Title: Glycine max A0A0R0JPJ7, ATP synthase subunit gamma

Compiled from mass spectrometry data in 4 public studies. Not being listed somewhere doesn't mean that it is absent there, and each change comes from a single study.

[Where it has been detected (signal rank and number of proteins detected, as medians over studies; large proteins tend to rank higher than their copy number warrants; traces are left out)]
• leaf | #380 of 4500 (2 studies, 320 to 440)
• alternative protein food | #680 of 4300 (1 study)
• seed | #1300 of 3500 (1 study)